Title: BT_1500 Ribonuclease G in Bacteroides thetaiotaomicron

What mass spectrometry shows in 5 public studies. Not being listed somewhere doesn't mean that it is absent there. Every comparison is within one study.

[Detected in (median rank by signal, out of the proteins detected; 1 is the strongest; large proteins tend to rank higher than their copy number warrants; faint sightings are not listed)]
• cultured cells (Bacteroides thetaiotaomicron with Agathobacter rectalis) | no. 260 of 2000 (1 study)
• cultured cells | no. 750 of 1900 (4 studies, 240 to 870)

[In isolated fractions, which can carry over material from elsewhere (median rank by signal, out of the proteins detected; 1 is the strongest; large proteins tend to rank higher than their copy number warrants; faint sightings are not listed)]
• cultured cells, membranes | no. 640 of 3200 (1 study)

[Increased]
• whole cells of Bacteroides thetaiotaomicron VPI-5482; BT1221 (G6PDH) deletion vs wild type: 1.5× (n=6)